== Human INA-6 myeloma cell lysate proteins captured by biotinylated alkaloid probe BG135 versus plain streptavidin beads ==

Lysate from the human multiple myeloma cell line INA-6 was incubated with streptavidin magnetic beads loaded with a biotin-tagged naphthylisoquinoline alkaloid probe (BG135), or with unloaded control beads. The probe series was used to find cellular binding partners of ancistrocladinium A, a natural product with antiprotozoal activity that kills myeloma cells, including proteasome inhibitor-resistant lines. The source does not say which probe code corresponds to which derivative. Proteins retained more on probe beads than on control beads are candidate direct or complex-mediated binders.

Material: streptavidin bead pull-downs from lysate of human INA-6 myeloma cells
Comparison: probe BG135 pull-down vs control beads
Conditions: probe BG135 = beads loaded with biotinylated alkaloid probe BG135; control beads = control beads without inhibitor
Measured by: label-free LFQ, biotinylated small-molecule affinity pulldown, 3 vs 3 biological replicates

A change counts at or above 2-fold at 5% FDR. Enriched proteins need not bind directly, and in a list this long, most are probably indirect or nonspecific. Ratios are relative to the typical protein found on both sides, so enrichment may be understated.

Of 1547 proteins tested, 189 were enriched.

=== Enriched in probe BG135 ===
gene	name	fold	same_direction_in
ZRANB2	Zinc finger Ran-binding domain-containing protein 2	800-fold	2/2
RSRC2	Arginine/serine-rich coiled-coil protein 2	430-fold	2/2
MFAP1	Microfibrillar-associated protein 1	250-fold	3/3
DDX46	Probable ATP-dependent RNA helicase DDX46	230-fold	3/3
SRSF11	Serine/arginine-rich splicing factor 11	160-fold	2/2
RBM17	Splicing factor 45	78-fold	3/3
SMU1	WD40 repeat-containing protein SMU1	73-fold	3/3
AKAP8	A-kinase anchor protein 8	65-fold	3/3
PRPF40A	Pre-mRNA-processing factor 40 homolog A	53-fold	3/3
HTATSF1	17S U2 SnRNP complex component HTATSF1	34-fold	2/2
RBM39	RNA-binding protein 39	33-fold	3/3
IK	Protein Red	33-fold	2/2
BAG4	BAG family molecular chaperone regulator 4	32-fold	2/2
SEC16A	Protein transport protein sec16	31-fold	3/3
HNRNPUL1	Heterogeneous nuclear ribonucleoprotein U-like protein 1	29-fold	3/3
SUB1	Activated RNA polymerase II transcriptional coactivator p15	29-fold	3/3
SMN1	Survival motor neuron protein	26-fold	3/3
PUF60	Poly(U)-binding-splicing factor PUF60	25-fold	3/3
LUC7L3	Luc7-like protein 3	25-fold	3/3
U2SURP	U2 snRNP-associated SURP motif-containing protein	24-fold	3/3
GEMIN2	Gem-associated protein 2	21-fold	3/3
RBM25	RNA-binding protein 25	18-fold	3/3
GEMIN6	Gem-associated protein 6	17-fold	2/2
HNRNPDL	Heterogeneous nuclear ribonucleoprotein D-like	17-fold	3/3
SF3B1	Splicing factor 3B subunit 1	15-fold	3/3
SF3B4	Splicing factor 3B subunit 4	15-fold	3/3
PCID2	PCI domain-containing protein 2	15-fold	2/2
SF3A1	Splicing factor 3A subunit 1	15-fold	3/3
DHX36	ATP-dependent DNA/RNA helicase DHX36	13-fold	2/2
DDX41	Probable ATP-dependent RNA helicase DDX41	13-fold	3/3
LUC7L2/FMC1	Putative RNA-binding protein Luc7-like 2	13-fold	3/3
U2AF2	Splicing factor U2AF 65 kDa subunit	13-fold	3/3
SRSF2	Serine/arginine-rich splicing factor 2	13-fold	3/3
CFAP20	Cilia- and flagella-associated protein 20	12-fold	2/2
DNAJC8	DnaJ homolog subfamily C member 8	12-fold	2/2
U2AF1/U2AF1L4	Splicing factor U2AF 35 kDa subunit	12-fold	3/3
SF3B6	Splicing factor 3B subunit 6	11-fold	3/3
HNRNPUL2	Heterogeneous nuclear ribonucleoprotein U-like protein 2	11-fold	2/2
PHF5A	PHD finger-like domain-containing protein 5A	11-fold	3/3
SF3A3	Splicing factor 3A subunit 3	10-fold	3/3
AKAP8L	A-kinase anchor protein 8-like	10-fold	3/3
SNRPA1	U2 small nuclear ribonucleoprotein A'	10-fold	3/3
SF3B3	Splicing factor 3B subunit 3	10-fold	3/3
SNRPD3	Small nuclear ribonucleoprotein Sm D3	10-fold	3/3
SF3B2	Splicing factor 3B subunit 2	10-fold	3/3
SF1	Splicing factor 1	9.8-fold	3/3
RBM10	RNA-binding protein 10	9.8-fold	2/2
BCLAF1	Bcl-2-associated transcription factor 1	9-fold	2/2
SNRPE	Small nuclear ribonucleoprotein E	8.6-fold	3/3
CHERP	Calcium homeostasis endoplasmic reticulum protein	8.5-fold	3/3
KHSRP	Far upstream element-binding protein 2	8.4-fold	3/3
GEMIN8	Gem-associated protein 8	8.2-fold	3/3
SF3B5	Splicing factor 3B subunit 5	7.5-fold	3/3
SF3A2	Splicing factor 3A subunit 2	6.9-fold	3/3
SNRPF	Small nuclear ribonucleoprotein F	6.6-fold	3/3
DKC1	H/ACA ribonucleoprotein complex subunit DKC1	6.4-fold	2/2
HNRNPAB	Heterogeneous nuclear ribonucleoprotein A/B	6.3-fold	3/3
CDK11B	Cyclin-dependent kinase 11B	6.1-fold	2/2
HNRNPH3	Heterogeneous nuclear ribonucleoprotein H3	6-fold	3/3
SRSF3	Serine/arginine-rich splicing factor 3	5.8-fold	3/3
SEC13	Protein SEC13 homolog	5.8-fold	3/3
DHX29	ATP-dependent RNA helicase DHX29	5.6-fold	2/2
SNRPA	U1 small nuclear ribonucleoprotein A	4.9-fold	3/3
BUB3	Mitotic checkpoint protein BUB3	4.9-fold	3/3
TNRC6A	Trinucleotide repeat-containing gene 6A protein	4.8-fold	3/3
SRSF7	Serine/arginine-rich splicing factor 7	4.8-fold	3/3
KHDRBS1	KH domain-containing, RNA-binding, signal transduction-associated protein 1	4.6-fold	3/3
TNRC6B	Trinucleotide repeat-containing gene 6B protein	4.5-fold	3/3
SNRPD2	Small nuclear ribonucleoprotein Sm D2	4.4-fold	3/3
SRSF10	Serine/arginine-rich splicing factor 10	4.4-fold	3/3
PRPF6	Pre-mRNA-processing factor 6	4.4-fold	2/2
THRAP3	Thyroid hormone receptor-associated protein 3	4.4-fold	2/2
MTREX	Exosome RNA helicase MTR4	4.4-fold	2/2
AP3D1	AP-3 complex subunit delta-1	4.4-fold	2/2
SNRPD1	Small nuclear ribonucleoprotein Sm D1	4.4-fold	3/3
NCBP1	Nuclear cap-binding protein subunit 1	4.3-fold	2/2
SNRPC	U1 small nuclear ribonucleoprotein C	4.2-fold	3/3
UPF2	Regulator of nonsense transcripts 2	4.2-fold	2/2
EFTUD2	116 kDa U5 small nuclear ribonucleoprotein component	4.2-fold	3/3
AGO2	Protein argonaute-2	4.1-fold	3/3
SRRM2	Serine/arginine repetitive matrix protein 2	4.1-fold	3/3
TAF15	TATA-binding protein-associated factor 2N	4-fold	3/3
HNRNPD	Heterogeneous nuclear ribonucleoprotein D0	4-fold	3/3
ZNF609	Zinc finger protein 609	4-fold	3/3
PRC1	Protein regulator of cytokinesis 1	4-fold	2/2
ZCCHC3	Zinc finger CCHC domain-containing protein 3	4-fold	2/2
SNRPB/SNRPN	Small nuclear ribonucleoprotein-associated proteins B and B'	4-fold	3/3
FMR1	Fragile X messenger ribonucleoprotein 1	4-fold	3/3
UBAP2L	Ubiquitin-associated protein 2-like	3.9-fold	3/3
SEC23B	Protein transport protein Sec23B	3.7-fold	3/3
DHX15	ATP-dependent RNA helicase DHX15	3.5-fold	3/3
TRA2B	Transformer-2 protein homolog beta	3.5-fold	3/3
NUDT21	Cleavage and polyadenylation specificity factor subunit 5	3.5-fold	3/3
SRSF5	Serine/arginine-rich splicing factor 5	3.4-fold	2/2
PRMT1	Protein arginine N-methyltransferase 1	3.3-fold	3/3
UBAP2	Ubiquitin-associated protein 2	3.3-fold	3/3
PURA	Transcriptional activator protein Pur-alpha	3.3-fold	3/3
HSD17B4	Peroxisomal multifunctional enzyme type 2	3.2-fold	2/2
FUBP3	Far upstream element-binding protein 3	3.2-fold	3/3
SNRNP40	U5 small nuclear ribonucleoprotein 40 kDa protein	3.2-fold	2/2
RO60	RNA-binding protein RO60	3.2-fold	3/3
FUS	RNA-binding protein FUS	3.2-fold	3/3
ATXN2L	Ataxin-2-like protein	3.1-fold	3/3
EWSR1	RNA-binding protein EWS	3.1-fold	3/3
LARP1	La-related protein 1	3.1-fold	3/3
PABPC1	Polyadenylate-binding protein 1	3.1-fold	3/3
NUFIP2	FMR1-interacting protein NUFIP2	3-fold	3/3
SEC24A	Protein transport protein Sec24A	3-fold	3/3
CPSF6	Cleavage and polyadenylation specificity factor subunit 6	3-fold	3/3
G3BP2	Ras GTPase-activating protein-binding protein 2	3-fold	3/3
CIRBP	Cold-inducible RNA-binding protein	2.9-fold	3/3
FXR2	RNA-binding protein FXR2	2.9-fold	3/3
NONO	Non-POU domain-containing octamer-binding protein	2.9-fold	3/3
RBM14	RNA-binding protein 14	2.9-fold	3/3
STRBP	Spermatid perinuclear RNA-binding protein	2.9-fold	2/2
FXR1	RNA-binding protein FXR1	2.9-fold	3/3
SRSF6	Serine/arginine-rich splicing factor 6	2.9-fold	3/3
HNRNPH1	Heterogeneous nuclear ribonucleoprotein H	2.9-fold	3/3
YTHDF1	YTH domain-containing family protein 1	2.8-fold	3/3
LSM14A	Protein LSM14 homolog A	2.8-fold	3/3
RPS10/RPS10P5	Small ribosomal subunit protein eS10	2.8-fold	3/3
PCBP1	Poly(rC)-binding protein 1	2.8-fold	3/3
SRSF1	Serine/arginine-rich splicing factor 1	2.7-fold	3/3
CAPRIN1	Caprin-1	2.7-fold	3/3
RCC2	Protein RCC2	2.7-fold	3/3
PSPC1	Paraspeckle component 1	2.7-fold	3/3
YBX3	Y-box-binding protein 3	2.7-fold	3/3
HNRNPH2	Heterogeneous nuclear ribonucleoprotein H2	2.7-fold	3/3
HNRNPF	Heterogeneous nuclear ribonucleoprotein F	2.7-fold	3/3
RBM38/RBM24	RNA-binding protein 38	2.6-fold	3/3
DDX20	Probable ATP-dependent RNA helicase DDX20	2.6-fold	3/3
MSI2	RNA-binding protein Musashi homolog 2	2.6-fold	3/3
SFPQ	Splicing factor, proline- and glutamine-rich	2.6-fold	3/3
PDIA6	Protein disulfide-isomerase A6	2.6-fold	3/3
RBM8A	RNA-binding protein 8A	2.6-fold	3/3
G3BP1	Ras GTPase-activating protein-binding protein 1	2.6-fold	3/3
SLBP	Histone RNA hairpin-binding protein	2.6-fold	3/3
IRF4	Interferon regulatory factor 4	2.6-fold	3/3
YTHDF2	YTH domain-containing family protein 2	2.6-fold	3/3
EIF4B	Eukaryotic translation initiation factor 4B	2.5-fold	3/3
ZC3H7A	Zinc finger CCCH domain-containing protein 7A	2.5-fold	2/2
YBX1	Y-box-binding protein 1	2.5-fold	3/3
LSM12	Protein LSM12	2.5-fold	2/2
ATXN2	Ataxin-2	2.5-fold	3/3
RPS21	Small ribosomal subunit protein eS21	2.4-fold	3/3
PURB	Transcriptional regulator protein Pur-beta	2.3-fold	3/3
PUM2	Pumilio homolog 2	2.3-fold	3/3
FUBP1	Far upstream element-binding protein 1	2.3-fold	3/3
LARP4	La-related protein 4	2.3-fold	3/3
SRRT	Serrate RNA effector molecule homolog	2.3-fold	3/3
PRRC2B	Protein PRRC2B	2.3-fold	3/3
UPF1	Regulator of nonsense transcripts 1	2.2-fold	3/3
PRDX1	Peroxiredoxin-1	2.2-fold	3/3
ELAVL1	ELAV-like protein 1	2.2-fold	3/3
DDX17	Probable ATP-dependent RNA helicase DDX17	2.1-fold	3/3
PABPC4	Polyadenylate-binding protein 4	2.1-fold	3/3
PRRC2A	Protein PRRC2A	2.1-fold	3/3
RPS18	Small ribosomal subunit protein uS13	2.1-fold	3/3
NCBP2	Nuclear cap-binding protein subunit 2	2-fold	3/3
RTRAF	RNA transcription, translation and transport factor protein	2-fold	3/3

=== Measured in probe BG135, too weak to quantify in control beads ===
gene	protein_name	replicates_detected
RSRC1	Serine/Arginine-related protein 53	3/3
ARL6IP4	ADP-ribosylation factor-like protein 6-interacting protein 4	3/3
PRPF38A	Pre-mRNA-splicing factor 38A	3/3
FAM133B	Protein FAM133B	3/3
CACTIN	Splicing factor Cactin	3/3
ENY2	Transcription and mRNA export factor ENY2	3/3
STEEP1	STING ER exit protein	3/3
SNRPB2	U2 small nuclear ribonucleoprotein B''	3/3
TFIP11	Tuftelin-interacting protein 11	3/3
SNRNP27	U4/U6.U5 small nuclear ribonucleoprotein 27 kDa protein	3/3
SREK1	Splicing regulatory glutamine/lysine-rich protein 1	3/3
RP9	Retinitis pigmentosa 9 protein	3/3
SAP30BP	SAP30-binding protein	3/3
TIAL1	Nucleolysin TIAR	3/3
SFSWAP	Splicing factor, suppressor of white-apricot homolog	3/3
WDR83	WD repeat domain-containing protein 83	3/3
GEMIN7	Gem-associated protein 7	3/3
CLASRP	CLK4-associating serine/arginine rich protein	3/3
GPATCH11	G patch domain-containing protein 11	3/3
SNX9	Sorting nexin-9	3/3
LSM8	U6 snRNA-associated Sm-like protein LSm8	3/3
SEC24B	Protein transport protein Sec24B	3/3
ERO1A	ERO1-like protein alpha	3/3
FNBP4	Formin-binding protein 4	3/3
YTHDF3	YTH domain-containing family protein 3	3/3
PRPF4	U4/U6 small nuclear ribonucleoprotein Prp4	3/3
RBM7	RNA-binding protein 7	3/3
ZNF326	DBIRD complex subunit ZNF326	3/3
L1RE1	LINE-1 retrotransposable element ORF1 protein	3/3

Spliceosome components dominate the enriched proteins, especially the U2 snRNP and SF3b/SF3a machinery (SF3B1, SF3B4, SF3A1, HTATSF1, DDX46, U2SURP, RBM17, PUF60), together with SR and SR-related proteins such as SRSF11, RSRC2, LUC7L3 and SREK1. SMN complex members (SMN1, GEMIN2, GEMIN6) also appear. Because the capture used whole lysate, many of these proteins may be pulled down as parts of larger ribonucleoprotein complexes rather than by binding the probe directly.